# Homo sapiens Serpin B9 (SERPINB9) (entries 1 to 231 of 695)

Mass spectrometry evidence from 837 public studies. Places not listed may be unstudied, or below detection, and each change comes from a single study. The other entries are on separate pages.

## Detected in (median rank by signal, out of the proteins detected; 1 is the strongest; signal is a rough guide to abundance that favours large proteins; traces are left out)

  trophectoderm-like cells  rank 44 of 8600 (1 study)
  placenta barrier model  rank 110 of 7000 (1 study)
  CD4+CCR6+ T cells  rank 120 of 5000 (1 study)
  choroid plexus organoids  rank 140 of 6300 (1 study)
  memory T cells  rank 130 of 5500 (1 study)
  naive T cells  rank 160 of 5400 (1 study)
  lentoid bodies  rank 210 of 8700 (1 study)
  RC-K8 cells  rank 200 of 7800 (1 study)
  ACH-3P cells  rank 120 of 2600 (1 study)
  naive pluripotent stem cells  rank 160 of 4300 (1 study)
  hepatic progenitor cells  rank 150 of 3400 (1 study)
  chronic lymphocytic leukemia cells  rank 160 of 3800 (3 studies, 120 to 220)
  hESC-derived organoids  rank 230 of 7200 (1 study)
  CD8+ T cells  rank 140 of 2600 (3 studies, 130 to 590)
  intermediate monocytes  rank 190 of 4100 (1 study)
  CD3+ T cells  rank 180 of 3100 (1 study)
  internal thoracic artery endothelial cells  rank 180 of 3000 (1 study)
  pluripotent stem cells  rank 250 of 5600 (1 study)
  regulatory T cells  rank 190 of 3100 (1 study)
  endothelial cells  rank 220 of 4300 (1 study)
  LP-1 cells  rank 320 of 8100 (1 study)
  naive B cells  rank 200 of 3300 (2 studies, 190 to 220)
  embryoid bodies  rank 310 of 7200 (1 study)
  conventional CD4+ T cells  rank 200 of 3000 (1 study)
  lymphoblastoid cells  rank 230 of 3600 (2 studies, 220 to 230)
  lens  rank 120 of 880 (2 studies, 73 to 180)
  BeWo b30 cells  rank 280 of 4000 (1 study)
  liver endothelial cells  rank 410 of 8400 (1 study)
  monocytes (Homo sapiens with Zika virus)  rank 250 of 2800 (1 study)
  mature monocyte-derived dendritic cells (Homo sapiens with human herpesvirus 2)  rank 290 of 3800 (1 study)
  embryo  rank 160 of 1200 (1 study)
  iPSC-derived podocytes  rank 290 of 3400 (1 study)
  stem cell-derived cerebral organoids  rank 370 of 5600 (1 study)
  thymus  rank 280 of 3100 (1 study)
  cardiac endothelial cells  rank 470 of 8400 (1 study)
  mature monocyte-derived dendritic cells  rank 320 of 3800 (1 study)
  gastric tumor tissue immune cells  rank 210 of 1600 (1 study)
  monocyte-derived mature dendritic cells (Homo sapiens with Human alphaherpesvirus 2)  rank 330 of 3900 (1 study)
  endothelial colony forming cells  rank 490 of 8300 (1 study)
  maternal-fetal contact region  rank 190 of 1200 (1 study)
  mobilized peripheral blood CD34+ cells  rank 490 of 8300 (1 study)
  umbilical vein endothelial cells  rank 400 of 5400 (5 studies, 100 to 820)
  monocyte-derived mature dendritic cells (Homo sapiens with Human alphaherpesvirus 1)  rank 340 of 3900 (1 study)
  mature monocyte-derived dendritic cells (Homo sapiens with human herpesvirus 1)  rank 340 of 3800 (1 study)
  blood outgrowth endothelial cells  rank 500 of 8300 (1 study)
  HUVEC  rank 440 of 6000 (7 studies, 330 to 830)
  monocyte-derived mature dendritic cells  rank 350 of 3900 (1 study)
  umbilical cord blood  rank 270 of 2200 (1 study)
  induced regulatory T cells  rank 340 of 3500 (1 study)
  dermal lymphatic endothelial cells  rank 400 of 4600 (1 study)
  lung endothelial cells  rank 550 of 8500 (1 study)
  iPSC-derived cardiomyocytes  rank 490 of 6100 (6 studies, 210 to 3500)
  adipose tissue mast cells  rank 340 of 3000 (1 study)
  intestinal organoid monolayers (Homo sapiens with microbial community)  rank 500 of 6300 (1 study)
  JJN-3 cells  rank 580 of 8400 (1 study)
  skin mast cells  rank 350 of 2900 (1 study)
  platelets  rank 360 of 3100 (7 studies, 230 to 720)
  iPS cells  rank 380 of 3400 (5 studies, 270 to 880)
  kidney endothelial cells  rank 610 of 8500 (1 study)
  dermal microvascular endothelial cells  rank 540 of 6500 (1 study)
  B cells  rank 360 of 2900 (3 studies, 260 to 950)
  intestinal epithelial cell monolayers  rank 500 of 5500 (1 study)
  iPSC-derived cardiomyocyte differentiation culture  rank 460 of 4400 (1 study)
  brain microvascular endothelial cells  rank 490 of 4900 (5 studies, 320 to 770)
  cholangiocytes  rank 610 of 7500 (1 study)
  brain endothelial cells  rank 650 of 8500 (1 study)
  coronary artery endothelial cells  rank 440 of 3900 (4 studies, 240 to 610)
  liver sinusoidal endothelial cells  rank 580 of 6800 (1 study)
  placenta  rank 290 of 1600 (3 studies, 160 to 380)
  SET-2 cells  rank 560 of 5900 (1 study)
  glomeruli  rank 460 of 4000 (2 studies, 350 to 580)
  ChiPS4 cells  rank 460 of 3900 (1 study)
  iPSC-derived microglia  rank 520 of 4800 (4 studies, 220 to 1400)
  CD34+ hematopoietic stem/progenitor cells  rank 620 of 7000 (1 study)
  MIA PaCa-2 cells  rank 540 of 5200 (12 studies, middle half 460 to 710)
  JHOC-5 cells  rank 560 of 5100 (1 study)
  iPSC-derived dopaminergic neurons  rank 760 of 8800 (1 study)
  induced neurons  rank 630 of 5900 (5 studies, 300 to 4000)
  CD8+ CAR-T cells  rank 660 of 6400 (1 study)
  liver metastasis  rank 690 of 7000 (1 study)
  pleura  rank 620 of 5500 (1 study)
  aortic endothelial cells  rank 650 of 6100 (2 studies, 530 to 780)
  JeKo-1 cells  rank 630 of 5500 (1 study)
  OCI-Ly1 cells  rank 760 of 7900 (1 study)
  SW1990 cells  rank 720 of 7000 (1 study)
  CD8+ T cell clones  rank 470 of 2800 (1 study)
  trophoblast stem cells  rank 640 of 5200 (2 studies, 340 to 930)
  macrophages  rank 540 of 3600 (2 studies, 270 to 800)
  NT2-D1 cells  rank 620 of 4800 (1 study)
  articular chondrocytes  rank 780 of 7200 (1 study)
  induced hepatocytes  rank 700 of 5900 (1 study)
  KARPAS-45 cells  rank 540 of 3400 (1 study)
  blood platelets  rank 470 of 2600 (4 studies, 340 to 660)
  glomerulus  rank 400 of 1800 (5 studies, 240 to 730)
  T cells  rank 590 of 3900 (6 studies, 190 to 650)
  MDA-MB-231-LM2 cells  rank 710 of 5600 (1 study)
  chorionic villi  rank 320 of 1100 (2 studies, 290 to 360)
  peripheral blood mononuclear cells  rank 740 of 5900 (5 studies, 170 to 880)
  anterior lens capsule  rank 710 of 5500 (1 study)
  hepatocyte-like cells  rank 560 of 3300 (1 study)
  ovarian clear cell carcinoma cells  rank 770 of 6100 (1 study)
  placental villi (Homo sapiens with Zika virus)  rank 560 of 3200 (1 study)
  SK-OV-3 cells  rank 650 of 4400 (4 studies, 160 to 2300)
  iPSC-derived cardiac cells  rank 830 of 6800 (1 study)
  olfactory mucosa  rank 580 of 3300 (1 study)
  retinal pigment epithelium  rank 860 of 7100 (1 study)
  H9 embryonic stem cells  rank 690 of 4600 (1 study)
  tumor interstitial fluid  rank 500 of 2200 (1 study)
  stem cell-derived cardiomyocyte aggregates  rank 660 of 4000 (1 study)
  CaOV3 cells  rank 740 of 5000 (1 study)
  pancreatic cancer cell lines  rank 620 of 3500 (1 study)
  monocyte-derived macrophages  rank 690 of 4300 (7 studies, 280 to 2700)
  AML blasts  rank 800 of 5800 (2 studies, 540 to 1100)
  melanoma  rank 900 of 7300 (3 studies, 420 to 1200)
  activated CD4+ T cells  rank 620 of 3400 (1 study)
  HAP1 cells  rank 900 of 7100 (10 studies, middle half 650 to 1400)
  mitral valve  rank 580 of 3000 (1 study)
  cancer cell lines  rank 870 of 6600 (1 study)
  placental villi  rank 620 of 3200 (1 study)
  Ramos cells  rank 720 of 4300 (4 studies, 410 to 1000)
  iris  rank 580 of 2800 (1 study)
  induced pluripotent stem cells  rank 980 of 7200 (19 studies, middle half 710 to 1600)
  cervical squamous cell carcinoma cells  rank 920 of 6300 (1 study)
  pancreatic stroma  rank 840 of 5300 (1 study)
  T-ALL cells  rank 1000 of 7500 (1 study)
  MEG-01 cells  rank 1000 of 7300 (2 studies, 500 to 1500)
  lung tumor  rank 810 of 4700 (5 studies, 580 to 2900)
  pancreatic tumor  rank 1000 of 7600 (3 studies, 680 to 1600)
  cartilage chondrocytes  rank 660 of 3100 (1 study)
  midbrain organoids  rank 950 of 6300 (1 study)
  SNU-475 cells  rank 390 of 1000 (1 study)
  iPSC-derived myoblasts  rank 920 of 5700 (1 study)
  enteroids  rank 970 of 6300 (1 study)
  H460 cells  rank 850 of 4800 (2 studies, 270 to 1400)
  CD4+ T cells  rank 890 of 5200 (4 studies, 170 to 2900)
  tonsil  rank 750 of 3600 (2 studies, 430 to 1100)
  K562 cells  rank 960 of 5900 (23 studies, middle half 640 to 1300)
  Calu-3 cells (Homo sapiens with Severe acute respiratory syndrome coronavirus 2)  rank 1100 of 7400 (4 studies, 840 to 5200)
  skin-derived mast cells  rank 810 of 4100 (1 study)
  vertebral bone marrow  rank 350 of 760 (1 study)
  SKOV3-IP1 cells  rank 1000 of 6300 (1 study)
  iPSC-derived endothelial cells  rank 1100 of 6700 (1 study)
  HMEC-1 cells  rank 760 of 3300 (1 study)
  vitreous humor  rank 310 of 540 (1 study)
  monocytes  rank 730 of 2900 (4 studies, 160 to 1300)
  A549-hACE2 cells  rank 1100 of 6700 (1 study)
  testis  rank 850 of 3900 (2 studies, 840 to 860)
  A549-hACE2 cells (Homo sapiens with Severe acute respiratory syndrome coronavirus 2)  rank 1100 of 6700 (1 study)
  CD34+ bone marrow cells  rank 880 of 4100 (1 study)
  thrombus  rank 480 of 1200 (1 study)
  adrenal gland  rank 1100 of 6900 (2 studies, 500 to 1800)
  foreskin fibroblasts  rank 1300 of 9000 (1 study)
  HMy2.C1R cells  rank 1200 of 7700 (1 study)
  cytotrophoblast progenitor cells  rank 760 of 2900 (1 study)
  embryonic stem cells  rank 1200 of 7100 (6 studies, 68 to 2700)
  lung microvascular endothelial cells  rank 960 of 4600 (1 study)
  synovial membrane  rank 1200 of 7000 (1 study)
  uterine fluid  rank 700 of 2400 (1 study)
  lymphoma cell lines  rank 1400 of 9100 (1 study)
  SeAx cells  rank 860 of 3500 (1 study)
  bone marrow plasma cells  rank 970 of 4400 (2 studies, 790 to 1100)
  pancreatic β-like cell spheroids  rank 710 of 2400 (1 study)
  iPSC-derived cortical neurons  rank 1000 of 4600 (1 study)
  lung adenocarcinoma cells  rank 1100 of 5600 (3 studies, 730 to 1900)
  MDA-MB-231 cells  rank 1000 of 4600 (30 studies, middle half 700 to 1200)
  cardiac organoids  rank 1100 of 5200 (2 studies)
  gingival fibroblasts (Homo sapiens with Human alphaherpesvirus 1)  rank 1100 of 5200 (1 study)
  brainstem organoids  rank 820 of 3000 (1 study)
  lymph node  rank 670 of 2000 (1 study)
  aortic valve  rank 930 of 3800 (1 study)
  pancreas  rank 1200 of 6200 (3 studies, 850 to 4100)
  NT2 cells  rank 1200 of 6100 (2 studies, 1000 to 1400)
  Burkitt lymphoma tumor  rank 1100 of 4900 (1 study)
  pancreatic duct-like organoids  rank 1100 of 5200 (2 studies, 760 to 1500)
  sural nerve  rank 480 of 920 (1 study)
  SNU-387 cells  rank 1200 of 6300 (2 studies, 890 to 1600)
  dermis  rank 790 of 2500 (2 studies, 250 to 1300)
  breast  rank 1200 of 5900 (3 studies, 1000 to 1600)
  UT-7 cells  rank 1200 of 5900 (1 study)
  OV81.2 cells  rank 1300 of 7200 (1 study)
  CD4+ CAR-T cells  rank 1100 of 5100 (1 study)
  head and neck squamous cell carcinoma tumor  rank 1500 of 9200 (1 study)
  H1792 cells  rank 870 of 2900 (1 study)
  cancer-associated fibroblasts  rank 1300 of 6700 (2 studies, 1200 to 1400)
  cerebral organoids  rank 1200 of 5700 (8 studies, middle half 1200 to 1600)
  carotid atherosclerotic plaque  rank 1100 of 4400 (1 study)
  retina  rank 1100 of 4100 (2 studies, 810 to 1300)
  iPSC-derived retinal pigment epithelium  rank 1400 of 7600 (1 study)
  organotypic epidermis  rank 1400 of 6700 (1 study)
  CFPAC-1 cells  rank 780 of 2200 (2 studies, 690 to 870)
  iPSC-derived cardioids  rank 1100 of 4600 (1 study)
  mature scar  rank 630 of 1400 (1 study)
  trophectoderm stem cells  rank 920 of 3000 (1 study)
  iPSC-derived midbrain progenitor cells  rank 1400 of 6700 (1 study)
  lung  rank 960 of 3200 (10 studies, middle half 790 to 1100)
  microglia  rank 1500 of 7200 (1 study)
  OPM-2 cells  rank 1600 of 8100 (1 study)
  esophagus  rank 1200 of 4600 (4 studies, 660 to 2300)
  A549 cells (Homo sapiens with Simian adenovirus Y25 with Severe acute respiratory syndrome coronavirus 2)  rank 1400 of 6400 (1 study)
  EGI-1 cells  rank 1400 of 5800 (1 study)
  A549 cells (Homo sapiens with Influenza A virus)  rank 1500 of 7100 (4 studies, 1400 to 2500)
  MFM223 and MDA-MB-231 cells  rank 1500 of 6900 (1 study)
  ovarian tumor  rank 1500 of 7300 (3 studies, 1500 to 1700)
  SW480 cells  rank 1500 of 6900 (7 studies, 760 to 3900)
  luminal progenitor cells  rank 1400 of 5800 (1 study)
  SUP-T1 cells  rank 950 of 2700 (2 studies, 480 to 1400)
  NCI-H292 cells  rank 830 of 2000 (1 study)
  fibroblastic foci  rank 960 of 2700 (1 study)
  granulosa cells  rank 1400 of 5700 (1 study)
  iPSC-derived neurons  rank 1500 of 6800 (6 studies, 310 to 3600)
  soleus muscle  rank 1300 of 4700 (2 studies, 1200 to 1400)
  oral squamous cell carcinoma  rank 1300 of 4600 (1 study)
  dental pulp  rank 560 of 870 (1 study)
  thoracic aorta  rank 1600 of 6800 (1 study)
  SiHa cells (Homo sapiens with Human papillomavirus type 16)  rank 1200 of 3900 (1 study)
  endometrial organoids  rank 620 of 1100 (1 study)
  HCCLM3 cells  rank 1500 of 5800 (1 study)
  urothelial tumor cells  rank 1200 of 3700 (1 study)
  paraganglioma  rank 1100 of 3500 (1 study)
  colon submucosa/wall  rank 1100 of 3000 (1 study)
  colon cancer cells  rank 1500 of 6100 (1 study)
  low-density neutrophils  rank 1100 of 3100 (1 study)
  acute myeloid leukemia cells  rank 1300 of 4300 (1 study)
  amniotic fluid  rank 810 of 1700 (2 studies, 790 to 840)
  Hep3B2.1-7 cells  rank 1600 of 6600 (1 study)
  LM2 cells  rank 1700 of 7400 (1 study)
  PL45 cells  rank 990 of 2500 (1 study)
  pancreatic ductal adenocarcinoma cells  rank 760 of 1400 (1 study)
  lung alveoli  rank 820 of 1700 (1 study)
  nasal mucosa  rank 1300 of 4000 (1 study)
  A549 cells (Homo sapiens with Influenza B virus)  rank 1500 of 5300 (1 study)